**Bacteroides thetaiotaomicron BT_2076 (Acetolactate synthase small subunit (AHAS) (ALS) (EC 2.2.1.6) (Acetohydroxy-acid synthase small subunit))**

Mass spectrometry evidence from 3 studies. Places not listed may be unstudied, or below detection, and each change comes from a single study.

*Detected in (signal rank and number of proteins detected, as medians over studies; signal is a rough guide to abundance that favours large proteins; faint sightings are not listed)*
cultured cells (Bacteroides thetaiotaomicron with Agathobacter rectalis)	no. 880 of 2000 (1 study)
cultured cells	no. 1000 of 2000 (3 studies, 340 to 1300)

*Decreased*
Bacteroides thetaiotaomicron VPI-5482 cultures in minimal medium; egg-white protein vs glucose as sole carbon source: 1.7-fold (n=3)
Bacteroides thetaiotaomicron VPI-5482 cultures in minimal medium; mucin vs glucose as sole carbon source: 2.3-fold (n=3)
Bacteroides thetaiotaomicron VPI-5482 cultures in minimal medium; soy protein vs glucose as sole carbon source: 1.9-fold (n=3)
whole cells of Bacteroides thetaiotaomicron VPI-5482; rokA (glucokinase) deletion vs wild type: 1.5-fold (n=5)
whole cells of Bacteroides thetaiotaomicron VPI-5482; rokA deletion in ppGpp0 background vs ppGpp0 alone: 2.8-fold (n=6)